Title: Chlamydomonas reinhardtii DHC5 (Axonemal Dynein Heavy Chain 5 aka Cre02.g107050_4532.1) [CHLRE_02g107050v5]

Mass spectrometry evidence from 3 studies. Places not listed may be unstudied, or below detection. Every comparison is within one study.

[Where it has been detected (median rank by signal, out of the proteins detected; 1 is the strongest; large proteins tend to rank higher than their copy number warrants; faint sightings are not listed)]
- cultured cells | #2100 of 3500 (1 study)

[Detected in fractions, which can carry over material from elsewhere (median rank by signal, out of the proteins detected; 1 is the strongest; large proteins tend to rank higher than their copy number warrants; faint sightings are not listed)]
- flagella, membrane and matrix | #150 of 560 (1 study)
- cilia | #260 of 940 (1 study)